Mouse liver metabolites after four weeks of 5% carbon tetrachloride versus olive oil

Carbon tetrachloride (CCl4) is converted by hepatic cytochrome P450 2E1 into a reactive radical that causes lipid peroxidation and hepatocyte necrosis. Repeated dosing is a standard model of chronic liver injury. Mice received 5% CCl4 in olive oil (10 mL/kg) intraperitoneally three times a week for four weeks, and controls received olive oil. Livers were taken 24 hours after the last injection for targeted positive-mode LC-MS/MS.

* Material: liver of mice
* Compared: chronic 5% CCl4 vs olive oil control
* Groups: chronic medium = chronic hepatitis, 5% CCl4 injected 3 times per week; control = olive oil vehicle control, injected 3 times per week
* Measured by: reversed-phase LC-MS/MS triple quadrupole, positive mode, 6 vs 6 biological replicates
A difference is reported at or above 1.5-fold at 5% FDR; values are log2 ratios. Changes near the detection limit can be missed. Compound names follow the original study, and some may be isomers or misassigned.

Of 86 compounds compared, 18 were higher and 17 lower in “chronic medium” than in “control”.

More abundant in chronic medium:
* Cytidine | +2.7, 6/6 agree
* Cytosine | +2.0, 6/6 agree
* Histamine | +2.0, 6/6 agree
* GABA | +1.9, 6/6 agree
* Aminoadipic acid | +1.8, 6/6 agree
* Indole-3-acetic acid | +1.4, 6/6 agree
* Methionine | +1.1, 6/6 agree
* Pyridoxal | +1.1, 6/6 agree
* Proline | +1.0, 6/6 agree
* CMP | +0.9, 6/6 agree
* Homoserine | +0.9, 6/6 agree
* Deoxycytidine | +0.9, 6/6 agree
* Glutamic acid | +0.9, 6/6 agree
* Acetylcholine | +0.9, 6/6 agree
* Threonine | +0.8, 6/6 agree
* N-Acetylmethionine | +0.7, 6/6 agree
* Valine | +0.6, 6/6 agree
* Guanidoacetic acid | +0.6, 6/6 agree

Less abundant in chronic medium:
* Taurolithocholic acid | -2.3, 6/6 agree
* Taurohyodeoxycholic acid | -2.3, 6/6 agree
* S-Adenosylhomocysteine | -1.9, 6/6 agree
* Taurine | -1.4, 6/6 agree
* Ascorbic acid | -1.3, 6/6 agree
* Uracil | -1.1, 6/6 agree
* UMP | -1.1, 6/6 agree
* 2'-Deoxyadenosine | -1.0, 6/6 agree
* Dephospho-CoA | -1.0, 6/6 agree
* Thiamine | -1.0, 6/6 agree
* CAR 16:0 | -1.0, 5/6 agree
* Adenine | -0.9, 6/6 agree
* 2,4-Diaminobutyric acid | -0.8, 6/6 agree
* CAR 6:0 | -0.8, 6/6 agree
* AMP | -0.8, 6/6 agree
* Dopamine | -0.7, 6/6 agree
* Adenosine | -0.7, 6/6 agree

Taurolithocholic and taurohyodeoxycholic acid fall about 5-fold and taurine about 2.7-fold. Several nucleotides, nucleosides and bases (UMP, AMP, adenosine, adenine, 2'-deoxyadenosine) decrease, while cytidine rises 6.5-fold. Palmitoyl- and hexanoylcarnitine (CAR 16:0, CAR 6:0) are also lower.